TG O-18:0_16:0_22:4

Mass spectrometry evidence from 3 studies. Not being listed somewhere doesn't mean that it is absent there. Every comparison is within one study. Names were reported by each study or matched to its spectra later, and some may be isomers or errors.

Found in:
* bone (Homo sapiens)  1 study
* liver (Mus musculus)  1 study
* mPDAC1 cells (Mus musculus)  1 study
* pancreatic cancer cells (Mus musculus)  1 study

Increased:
* KrasG12D; Trp53-null mouse pancreatic ductal adenocarcinoma cells (mPDAC1) cultured in TIFM supplemented with 1.149 mM arginine vs KrasG12D; Trp53-null mouse pancreatic ductal adenocarcinoma cells (mPDAC1) cultured in TIFM | arginine supplementation (1.149 mM) vs none, in TIFM with lipid-replete serum | 3.7x (n=3)

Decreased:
* KrasG12D; Trp53-null mouse pancreatic ductal adenocarcinoma cells (mPDAC1) cultured in RPMI-1640 | lipid-depleted vs lipid-replete serum, in RPMI | 1.9x (n=3)
* KrasG12D; Trp53-null mouse pancreatic ductal adenocarcinoma cells (mPDAC1) cultured in TIFM | lipid-depleted vs lipid-replete serum, in TIFM | 2.1x (n=3)